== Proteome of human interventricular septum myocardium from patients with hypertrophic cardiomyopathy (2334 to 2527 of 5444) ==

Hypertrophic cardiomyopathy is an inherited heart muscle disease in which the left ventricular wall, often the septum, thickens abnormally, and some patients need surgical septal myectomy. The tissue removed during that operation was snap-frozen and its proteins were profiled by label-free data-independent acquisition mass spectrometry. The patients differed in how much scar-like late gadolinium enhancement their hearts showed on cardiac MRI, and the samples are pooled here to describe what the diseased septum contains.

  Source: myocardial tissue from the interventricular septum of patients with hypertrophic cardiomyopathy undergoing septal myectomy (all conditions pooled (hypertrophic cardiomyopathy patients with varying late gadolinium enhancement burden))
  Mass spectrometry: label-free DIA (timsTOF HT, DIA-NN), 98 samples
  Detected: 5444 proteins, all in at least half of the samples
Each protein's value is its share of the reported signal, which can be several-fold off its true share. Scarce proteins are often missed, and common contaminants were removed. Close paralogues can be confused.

  Heterogeneous nuclear ribonucleoprotein F (HNRNPF) [P52597]	34 ppm
  E3 ubiquitin-protein ligase HUWE1 (HUWE1) [Q7Z6Z7]	34 ppm
  Gamma-glutamylcyclotransferase (GGCT) [O75223]	34 ppm
  3-beta-hydroxysteroid-Delta(8),Delta(7)-isomerase (EBP) [Q15125]	34 ppm
  Protein phosphatase 1 regulatory subunit 14B (PPP1R14B) [Q96C90]	34 ppm
  Far upstream element-binding protein 2 (KHSRP) [Q92945]	34 ppm
  Caspase recruitment domain-containing protein 19 (CARD19) [Q96LW7]	34 ppm
  MAP7 domain-containing protein 1 (MAP7D1) [Q3KQU3]	34 ppm
  Calponin-2 (CNN2) [Q99439]	34 ppm
  Myoferlin (MYOF) [Q9NZM1]	34 ppm
  V-type proton ATPase subunit E 1 (ATP6V1E1) [P36543]	34 ppm
  Small nuclear ribonucleoprotein Sm D2 (SNRPD2) [P62316]	34 ppm
  5-oxoprolinase (OPLAH) [O14841]	34 ppm
  Angiotensin-converting enzyme 2 (ACE2) [Q9BYF1]	34 ppm
  Protein S100-A16 (S100A16) [Q96FQ6]	34 ppm
  U6 snRNA-associated Sm-like protein LSm7 (LSM7) [Q9UK45]	34 ppm
  Tenascin (TNC) [P24821]	34 ppm
  Angiotensin-converting enzyme (ACE) [P12821]	34 ppm
  LanC-like protein 2 (LANCL2) [Q9NS86]	34 ppm
  Signal peptidase complex catalytic subunit SEC11A (SEC11A) [P67812]	34 ppm
  RNA-binding protein with multiple splicing (RBPMS) [Q93062]	34 ppm
  Histidine--tRNA ligase, cytoplasmic (HARS1) [P12081]	34 ppm
  (E3-independent) E2 ubiquitin-conjugating enzyme (UBE2O) [Q9C0C9]	34 ppm
  Smoothelin (SMTN) [P53814]	34 ppm
  RNA-binding protein 8A (RBM8A) [Q9Y5S9]	34 ppm
  Guanidinoacetate N-methyltransferase (GAMT) [Q14353]	34 ppm
  PEST proteolytic signal-containing nuclear protein (PCNP) [Q8WW12]	34 ppm
  TBC1 domain family member 31 (TBC1D31) [Q96DN5]	34 ppm
  Calcium load-activated calcium channel (TMCO1) [Q9UM00]	33 ppm
  A-kinase anchor protein 1, mitochondrial (AKAP1) [Q92667]	33 ppm
  Structural maintenance of chromosomes protein 3 (SMC3) [Q9UQE7]	33 ppm
  Adenosine 5'-monophosphoramidase HINT3 (HINT3) [Q9NQE9]	33 ppm
  High mobility group nucleosome-binding domain-containing protein 4 (HMGN4) [O00479]	33 ppm
  Integrin alpha-1 (ITGA1) [P56199]	33 ppm
  Enhancer of rudimentary homolog (ERH) [P84090]	33 ppm
  BTB/POZ domain-containing protein KCTD12 (KCTD12) [Q96CX2]	33 ppm
  Multimerin-2 (MMRN2) [Q9H8L6]	33 ppm
  Proton-coupled zinc antiporter SLC30A9, mitochondrial (SLC30A9) [Q6PML9]	33 ppm
  Golgi to ER traffic protein 4 homolog (GET4) [Q7L5D6]	33 ppm
  Integrin alpha-5 (ITGA5) [P08648]	33 ppm
  Cysteine and histidine-rich domain-containing protein 1 (CHORDC1) [Q9UHD1]	33 ppm
  DDB1- and CUL4-associated factor 8 (DCAF8) [Q5TAQ9]	33 ppm
  Ribosyldihydronicotinamide dehydrogenase [quinone] (NQO2) [P16083]	33 ppm
  Procollagen C-endopeptidase enhancer 1 (PCOLCE) [Q15113]	33 ppm
  Dephospho-CoA kinase domain-containing protein (DCAKD) [Q8WVC6]	33 ppm
  Nuclear mitotic apparatus protein 1 (NUMA1) [Q14980]	33 ppm
  Ubiquitin-associated domain-containing protein 1 (UBAC1) [Q9BSL1]	33 ppm
  Trafficking protein particle complex subunit 3 (TRAPPC3) [O43617]	33 ppm
  Methionine aminopeptidase 1 (METAP1) [P53582]	33 ppm
  Influenza virus NS1A-binding protein (IVNS1ABP) [Q9Y6Y0]	33 ppm
  Small ribosomal subunit protein mS29 (DAP3) [P51398]	33 ppm
  DDRGK domain-containing protein 1 (DDRGK1) [Q96HY6]	33 ppm
  Protein SGT1 homolog (SUGT1) [Q9Y2Z0]	33 ppm
  Importin subunit alpha-7 (KPNA6) [O60684]	33 ppm
  Eukaryotic peptide chain release factor GTP-binding subunit ERF3A (GSPT1) [P15170]	33 ppm
  Large ribosomal subunit protein mL38 (MRPL38) [Q96DV4]	33 ppm
  Lactotransferrin (LTF) [P02788]	33 ppm
  Large ribosomal subunit protein uL11m (MRPL11) [Q9Y3B7]	33 ppm
  Bleomycin hydrolase (BLMH) [Q13867]	33 ppm
  DDB1- and CUL4-associated factor 7 (DCAF7) [P61962]	33 ppm
  1-acyl-sn-glycerol-3-phosphate acyltransferase beta (AGPAT2) [O15120]	33 ppm
  N-acetylmuramoyl-L-alanine amidase (PGLYRP2) [Q96PD5]	33 ppm
  BCL2/adenovirus E1B 19 kDa protein-interacting protein 3 (BNIP3) [Q12983]	33 ppm
  Membrane cofactor protein (CD46) [P15529]	33 ppm
  Egl nine homolog 1 (EGLN1) [Q9GZT9]	33 ppm
  Nck-associated protein 1 (NCKAP1) [Q9Y2A7]	33 ppm
  Thioredoxin-related transmembrane protein 2 (TMX2) [Q9Y320]	33 ppm
  Tensin-2 (TNS2) [Q63HR2]	33 ppm
  Protein kinase C alpha type (PRKCA) [P17252]	33 ppm
  Carnitine O-palmitoyltransferase 2, mitochondrial (Q53G79)	33 ppm
  Coronin-1B (CORO1B) [Q9BR76]	33 ppm
  Serine/threonine-protein kinase Nek9 (NEK9) [Q8TD19]	32 ppm
  Small ribosomal subunit protein uS9m (MRPS9) [P82933]	32 ppm
  Septin-5 (SEPTIN5) [Q99719]	32 ppm
  ADP-ribosylhydrolase ARH3 (ADPRS) [Q9NX46]	32 ppm
  Malonate--CoA ligase ACSF3, mitochondrial (ACSF3) [Q4G176]	32 ppm
  Coiled-coil domain-containing protein 6 (CCDC6) [Q16204]	32 ppm
  Putative RNA-binding protein Luc7-like 2 (LUC7L2) [Q9Y383]	32 ppm
  Filamin-binding LIM protein 1 (FBLIM1) [Q8WUP2]	32 ppm
  Coatomer subunit gamma-1 (COPG1) [Q9Y678]	32 ppm
  Scavenger receptor class A member 5 (SCARA5) [Q6ZMJ2]	32 ppm
  Large ribosomal subunit protein uL1m (MRPL1) [Q9BYD6]	32 ppm
  Dynein light chain Tctex-type 1 (DYNLT1) [P63172]	32 ppm
  Nuclear factor 1 C-type (NFIC) [P08651]	32 ppm
  Ubiquitin carboxyl-terminal hydrolase isozyme L3 (UCHL3) [P15374]	32 ppm
  Protein argonaute-2 (AGO2) [Q9UKV8]	32 ppm
  Charged multivesicular body protein 6 (CHMP6) [Q96FZ7]	32 ppm
  E3 ubiquitin-protein ligase MARCHF5 (MARCHF5) [Q9NX47]	32 ppm
  Protein SEC13 homolog (SEC13) [P55735]	32 ppm
  mRNA export factor RAE1 (RAE1) [P78406]	32 ppm
  RNA 3'-terminal phosphate cyclase (RTCA) [O00442]	32 ppm
  Protein phosphatase 1 regulatory subunit 3A (PPP1R3A) [Q16821]	32 ppm
  Tetratricopeptide repeat protein 1 (TTC1) [Q99614]	32 ppm
  Haloacid dehalogenase-like hydrolase domain-containing protein 3 (HDHD3) [Q9BSH5]	32 ppm
  Mitochondrial outer membrane protein SLC25A46 (SLC25A46) [Q96AG3]	32 ppm
  ATP-binding cassette sub-family B member 6 (ABCB6) [Q9NP58]	32 ppm
  Parathymosin (PTMS) [P20962]	32 ppm
  Translation initiation factor IF-3, mitochondrial (MTIF3) [Q9H2K0]	32 ppm
  Sequestosome-1 (SQSTM1) [Q13501]	32 ppm
  Splicing factor U2AF 35 kDa subunit (U2AF1) [Q01081]	32 ppm
  EMILIN-3 (EMILIN3) [Q9NT22]	32 ppm
  Bifunctional coenzyme A synthase (COASY) [Q13057]	32 ppm
  tRNA N6-adenosine threonylcarbamoyltransferase (OSGEP) [Q9NPF4]	32 ppm
  2'-5'-oligoadenylate synthase 2 (OAS2) [P29728]	32 ppm
  Sorting nexin-1 (SNX1) [Q13596]	32 ppm
  AP-1 complex subunit gamma-1 (AP1G1) [O43747]	32 ppm
  Arfaptin-1 (ARFIP1) [P53367]	32 ppm
  Lysine--tRNA ligase (KARS1) [Q15046]	32 ppm
  Large ribosomal subunit protein uL24m (MRPL24) [Q96A35]	32 ppm
  Peptidyl-prolyl cis-trans isomerase FKBP4 (FKBP4) [Q02790]	32 ppm
  Mitochondrial fission factor (MFF) [Q9GZY8]	32 ppm
  Mucin-16 (MUC16) [Q8WXI7]	32 ppm
  5'-AMP-activated protein kinase subunit gamma-1 (PRKAG1) [P54619]	32 ppm
  Protein arginine N-methyltransferase 5 (PRMT5) [O14744]	32 ppm
  Protein VAC14 homolog (VAC14) [Q08AM6]	32 ppm
  GPI-anchor transamidase component GPAA1 (GPAA1) [O43292]	32 ppm
  Probable ATP-dependent RNA helicase DDX5 (DDX5) [P17844]	31 ppm
  Splicing factor 3B subunit 1 (SF3B1) [O75533]	31 ppm
  E3 ubiquitin-protein ligase UBR4 (UBR4) [Q5T4S7]	31 ppm
  Glutamine--fructose-6-phosphate aminotransferase [isomerizing] 1 (GFPT1) [Q06210]	31 ppm
  Protein farnesyltransferase/geranylgeranyltransferase type-1 subunit alpha (FNTA) [P49354]	31 ppm
  Leucine-rich repeat-containing protein 40 (LRRC40) [Q9H9A6]	31 ppm
  Small ribosomal subunit protein bS18m (MRPS18C) [Q9Y3D5]	31 ppm
  ATP-dependent Clp protease proteolytic subunit, mitochondrial (CLPP) [Q16740]	31 ppm
  Small ribosomal subunit protein uS11m (MRPS11) [P82912]	31 ppm
  Large ribosomal subunit protein bL27m (MRPL27) [Q9P0M9]	31 ppm
  Trafficking protein particle complex subunit 10 (TRAPPC10) [P48553]	31 ppm
  Ragulator complex protein LAMTOR4 (LAMTOR4) [Q0VGL1]	31 ppm
  Thioredoxin-related transmembrane protein 1 (TMX1) [Q9H3N1]	31 ppm
  Histone deacetylase complex subunit SAP18 (SAP18) [O00422]	31 ppm
  WD repeat-containing protein 37 (WDR37) [Q9Y2I8]	31 ppm
  Protein PML (PML) [P29590]	31 ppm
  Mitochondrial import inner membrane translocase subunit Tim29 (TIMM29) [Q9BSF4]	31 ppm
  Cullin-3 (CUL3) [Q13618]	31 ppm
  Dipeptidyl peptidase 9 (DPP9) [Q86TI2]	31 ppm
  Protein transport protein Sec16A (SEC16A) [O15027]	31 ppm
  Mannose-1-phosphate guanylyltransferase catalytic subunit beta (GMPPB) [Q9Y5P6]	31 ppm
  Immunoglobulin heavy constant mu (IGHM) [P01871]	31 ppm
  Splicing factor 3A subunit 1 (SF3A1) [Q15459]	31 ppm
  Optineurin (OPTN) [Q96CV9]	31 ppm
  Heparin cofactor 2 (SERPIND1) [P05546]	31 ppm
  Sushi domain-containing protein 2 (SUSD2) [Q9UGT4]	31 ppm
  7-dehydrocholesterol reductase (DHCR7) [Q9UBM7]	31 ppm
  SPARC-like protein 1 (SPARCL1) [Q14515]	31 ppm
  Glycogen synthase kinase-3 beta (GSK3B) [P49841]	31 ppm
  Ras-related protein Rab-4A (RAB4A) [P20338]	31 ppm
  Carboxypeptidase Q (CPQ) [Q9Y646]	31 ppm
  Translin (TSN) [Q15631]	31 ppm
  Actin-binding protein WASF2 (WASF2) [Q9Y6W5]	31 ppm
  Actin-binding LIM protein 2 (ABLIM2) [Q6H8Q1]	31 ppm
  Secreted frizzled-related protein 1 (SFRP1) [Q8N474]	31 ppm
  Leucine-rich repeat flightless-interacting protein 1 (LRRFIP1) [Q32MZ4]	31 ppm
  Rho guanine nucleotide exchange factor 6 (ARHGEF6) [Q15052]	31 ppm
  Caprin-1 (CAPRIN1) [Q14444]	30 ppm
  Putative inactive carboxylesterase 4 (CES1P1) [Q9UKY3]	30 ppm
  Dual specificity mitogen-activated protein kinase kinase 3 (MAP2K3) [P46734]	30 ppm
  Complement C1r subcomponent (C1R) [P00736]	30 ppm
  Electrogenic aspartate/glutamate antiporter SLC25A13, mitochondrial (SLC25A13) [Q9UJS0]	30 ppm
  Endoplasmic reticulum-Golgi intermediate compartment protein 1 (ERGIC1) [Q969X5]	30 ppm
  ERI1 exoribonuclease 3 (ERI3) [O43414]	30 ppm
  Adapter molecule crk (CRK) [P46108]	30 ppm
  Ubiquitin carboxyl-terminal hydrolase 9X (USP9X) [Q93008]	30 ppm
  Ubiquitin-conjugating enzyme E2 R2 (UBE2R2) [Q712K3]	30 ppm
  Ubiquitin-conjugating enzyme E2 B (UBE2B) [P63146]	30 ppm
  Ankyrin-1 (ANK1) [P16157]	30 ppm
  Tudor-interacting repair regulator protein (NUDT16L1) [Q9BRJ7]	30 ppm
  Large proline-rich protein BAG6 (BAG6) [P46379]	30 ppm
  Signal transducer and activator of transcription 3 (STAT3) [P40763]	30 ppm
  Iron-sulfur cluster assembly 2 homolog, mitochondrial (ISCA2) [Q86U28]	30 ppm
  Eukaryotic translation initiation factor 6 (EIF6) [P56537]	30 ppm
  Cullin-associated NEDD8-dissociated protein 2 (CAND2) [O75155]	30 ppm
  Disks large homolog 1 (DLG1) [Q12959]	30 ppm
  Selenoprotein W (SELENOW) [P63302]	30 ppm
  HLA class I histocompatibility antigen, C alpha chain (HLA-C) [P10321]	30 ppm
  Torsin-1A-interacting protein 1 (TOR1AIP1) [Q5JTV8]	30 ppm
  Kallistatin (SERPINA4) [P29622]	30 ppm
  Glutamine synthetase (GLUL) [P15104]	30 ppm
  Immunoglobulin kappa variable 3-20 (IGKV3-20) [P01619]	30 ppm
  Nucleoside diphosphate-linked moiety X motif 6 (NUDT6) [P53370]	30 ppm
  116 kDa U5 small nuclear ribonucleoprotein component (EFTUD2) [Q15029]	30 ppm
  Vacuolar protein sorting-associated protein 18 homolog (VPS18) [Q9P253]	30 ppm
  Phosphomevalonate kinase (PMVK) [Q15126]	30 ppm
  Prefoldin subunit 4 (PFDN4) [Q9NQP4]	30 ppm
  CAAX prenyl protease 1 homolog (ZMPSTE24) [O75844]	30 ppm
  ATP synthase mitochondrial F1 complex assembly factor 2 (ATPAF2) [Q8N5M1]	30 ppm
  Reticulocalbin-1 (RCN1) [Q15293]	30 ppm
  U6 snRNA-associated Sm-like protein LSm3 (LSM3) [P62310]	30 ppm
  Myotilin (MYOT) [Q9UBF9]	30 ppm
  Rab3 GTPase-activating protein catalytic subunit (RAB3GAP1) [Q15042]	30 ppm
  Ubiquitin-like modifier-activating enzyme 6 (UBA6) [A0AVT1]	30 ppm
  Endoplasmic reticulum-Golgi intermediate compartment protein 3 (ERGIC3) [Q9Y282]	30 ppm
  Creatine kinase S-type, mitochondrial (B3KVA7)	30 ppm
  Gamma-adducin (ADD3) [Q9UEY8]	30 ppm
  LYR motif-containing protein 1 (LYRM1) [O43325]	30 ppm